== UBL3 – Ubiquitin-like protein, Sus scrofa ==

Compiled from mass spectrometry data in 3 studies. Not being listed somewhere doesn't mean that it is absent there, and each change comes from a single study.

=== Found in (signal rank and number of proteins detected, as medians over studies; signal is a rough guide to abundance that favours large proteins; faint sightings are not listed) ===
caudate nucleus: no. 3200 of 5100 (1 study)
pancreas: no. 4400 of 6900 (1 study)

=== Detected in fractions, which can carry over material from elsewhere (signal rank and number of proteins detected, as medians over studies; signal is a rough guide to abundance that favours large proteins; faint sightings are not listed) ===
gastric parietal cells, tubulovesicles: no. 670 of 2400 (1 study)